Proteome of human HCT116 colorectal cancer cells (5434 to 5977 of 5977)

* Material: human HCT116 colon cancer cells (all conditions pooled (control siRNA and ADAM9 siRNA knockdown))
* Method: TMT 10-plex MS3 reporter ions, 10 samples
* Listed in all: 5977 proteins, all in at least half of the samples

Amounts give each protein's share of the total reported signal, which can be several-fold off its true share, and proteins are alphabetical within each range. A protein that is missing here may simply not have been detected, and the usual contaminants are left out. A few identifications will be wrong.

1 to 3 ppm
ABCB6; ARHGAP45; ARL2BP; ASAP3; BRPF1; CABLES2; CALHM2; CAMSAP3; CCDC168; CPLX1; CRYL1.
CST3; DKFZp686O15119; ENPP1; ESRRA; EZH2; GSDMD; HAUS6; KCTD3; KIF5C; MACC1; MFF.
MIER1; MOCOS; MTFR1; MTHFR; MUTYH; MYL6B; NDRG2; NEDD1; NHSL1; OTUD3; P3H3.
PCMTD1; PCTP; PLD1; PRKRIP1; PTEN; RELB; RIC1; RIPOR1; SELENON; SELENOT; SMG6.
SMTN; SRGAP1; TAB3; TNRC6A; TRERF1; TTC39A; ULBP2/RAET1G/RAET1L; VPS72; WDR59; WNK2; ZBTB40.
ZNF48.

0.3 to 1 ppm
AAMDC; AASS; ABAT; ABCC10; ABCD1; ABHD16A; ACAD8; ACTR8; ADIPOR1; AKAP11; AKT2; ALKBH5; ANAPC16; ANKRD11; ANKRD13A; ANO8; AP4B1; APAF1; APBB2; APPL1; ARHGAP32; ARID3A; ARL6; ATF7; ATRN; BAD; BCL9; BICRA; BIRC5; BLTP3A.
BOLA1; BORCS6; BSPRY; C10orf12; C1orf226; C6orf47; CAMKK2; CAMKMT; CAMLG; CCDC127; CCDC97; CDC20; CDCA2; CDCA8; CDK17; CDK2AP1/CDK2AP2; CDK5RAP2; CEMIP2; CENPQ; CEP250; CEP41; CEP55; CHD6; CHDH; CHM; CHMP4C; CHPF; CHTF8; CIAO3; CIP2A.
CLDND1; CLIC5/CLIC6; CLP1; CNKSR1; COMMD10; COMMD9; COQ8A; CRTC1; CRTC2; CUEDC1; CUEDC2; DBNDD1; DCAF10; DCAF11; DECR2; DENND1A; DGKZ; DHRS1; DIRAS1; DMXL1; DOP1B; DUSP4; EDEM3; EFCAB14; EFNB2; EIF2AK3; EPC1; EPHB3; ERCC5; EXTL2.
EXTL3; EYA3; F2RL1; FAAP100; FAM111A; FAM199X; FAM32A; FAM83F; FARP2; FBXO9; FBXW11; FOXO3; FURIN; FZD6; GALNS; GALNT12; GCAT; GGA2; GOLGA1; GPBP1L1; GRB10; GRHL2; H1-6; H6PD; HEATR5A; HIRA; HJURP; HMG20A; HMGN2; HOXB7.
HPS3; HTT; ICE2; ICMT; IFITM2/IFITM3/IFITM1; IFT172; IFT81; IGFBP2; ING1; ING5; INIP; INO80; INPP4A; INTS13; ISG20L2; ITPR2; KAT6A; KCTD5; KDM3A; KIF13A; KLF10; KLHL26; KLHL7; KMT2D; KMT5A; KNL1; KRIT1; KRTCAP3; LCMT2; LMF2.
LRIF1; LRRC8D; MAGI3; MAN2B2; MAP1A; MAP2; MAP3K1; MAP4K3; MAPK12; MAX; MED20; MEMO1; METTL2A; MFSD3; MIB1; MIS12; MLXIP; MMGT1; MORF4L2; MRFAP1; MROH1; MT1E; MTCL1; MTCL2; MTERF4; MYO5B; NAGLU; NCOA2; NECTIN2; NEK1.
NEK7/NEK6; NEURL4; NFAT5; NFKBIE; NFX1; NPEPL1; NPRL3; NSD2; NSMAF; OBI1; OGDHL; OPTN; OSBP2; PAAF1; PAN2; PANK2; PARS2; PCDH1; PCNT; PFKFB3; PFKFB4/PFKFB1; PHACTR2; PHC1; PHYH; PI4K2B; PIK3C2B; PKN3; PLEKHA1; PLEKHA6; PLEKHF2.
PLEKHG4; PLEKHM1; POP5; PPP1R11; PPP2R2D/PPP2R2B; PRKCH; PRNP; PRXL2A; PSD3; PTAR1; PTPN13; PTPN2; PTPRS; RAB29; RAB3IP; RAD54L2; RANBP10; RASA3; RCCD1; REPIN1; RGS3; RGS6/RGS7; RIPK4; RLF; RNF41; RNF5; ROMO1; RSPRY1; RTN4RL2; SAP30.
SAPCD2; SARG; SENP1; SERPINB8; SGPP1; SH2D3A; SHARPIN; SHROOM3; SIN3B; SIPA1L3; SIRT2; SIRT6; SIX4; SLC26A6; SLC67A1; SLCO4A1; SMOX; SMURF2; SMYD4; SNAPC1; SNAPC2; SNUPN; SNX14; SNX16; SPG11; SPTBN2; SSNA1; STARD5; STK32C; STK4.
STN1; SUFU; SVIL; SYNE4; SYVN1; TAB2; TARS3; TASP1; TATDN3; TBCK; TBPL1; TCP11L1; TEAD3; TEP1; TERF1; TFAP4; TGS1; TINF2; TM7SF2; TMEM132A; TMEM9B; TNIP1; TNK1; TOR2A; TPPP; TPST1; TRABD; TRADD; TRAFD1; TRAPPC10.
TSC22D2; TTC12; TTC14; TTC7A; TTF2; UBASH3B; UBE2F; UPP1; URGCP; USP28; USP43; USP6NL; VCAN; VMA12; VPS39; WASF1; WASHC2C; WDFY3; WDR37; WDR83; WIPF3; XYLT2; YEATS2; ZBTB33; ZBTB7A; ZFAND6; ZFP36L1; ZKSCAN4; ZNF384; ZNF503.
ZNF581; ZNF629; ZNF654; ZNF768; ZNF800; ZSCAN21; ZSWIM8; ZWILCH.

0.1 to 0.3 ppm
ABCC5; ACYP2; ADAT3; ADSS1; AGAP2; AGTPBP1; ALG3; AP5B1; APC; ARHGEF17; ARRB1; ATAD2B; ATF6; BAK1; BCAS4; BCKDHA; BICD1; BMP1.
BORCS7; C1orf198; C6orf132; CAPN15; CDAN1; CDCA5; CENPN; CEP350; COX18; CRADD; CWF19L2; DDHD2; DENND11; DHTKD1; E2F3; ELFN2; ELOVL1; EME1.
ENGASE; EPHX4; ERBB2; FAM76B; FBXW5; FKBP7; FSTL1; GGT7; GINS1; GOLT1B; GPRC5C; GRK6; HAUS8; HECTD4; KANK3; KANSL3; KLC4; LPGAT1.
MAN2C1; MANBAL; MCC; MCRIP2; MFHAS1; MICALL2; MLXIPL; MON1B; MRC2; MREG; NBEAL2; NBR1; NHS; NPW; NR2F6; OCC1; PANK3; PASK.
PEAK1; PHF20; PIAS1; PLA2G15; PLPP6; PNPLA8; POLG2; PRR14L; PWWP2A; RAD51B; RASAL2; RERE; RNF11; RNF149; SENP6; SETD1A; SLC12A9; SNRNP35.
SNX25; SNX7; SORBS1; SORT1; SOS1; SPAG5; SPNS1; SRCIN1; TARBP2; TCAF1; TCHP; TET2; TIMM17A; TMOD2; TNRC18; TP53BP2; TRMT44; TXNDC11.
UIMC1; UNC13D; UNC93B1; USP33; VPS13A; WDR62; WHR1; WRAP73; YEATS4; ZBTB11; ZCRB1; ZFPM1; ZNF131; ZNF579.

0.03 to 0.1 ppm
ADAMTS7; AP4E1; BABAM2; CASP9; CFAP36; CLOCK; ERCC8; FAM193B; GSE1; HAUS7; HDAC5/HDAC4; KDM2B; KLHL22; LAMA5; MGAT1; RECQL4; RHOBTB3; RNF169; SESN2; SLC9A7; SNAPC3; SOX12; SPIRE1; TEX2; TMC6; ZDHHC18; ZNF318.

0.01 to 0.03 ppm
MTMR9.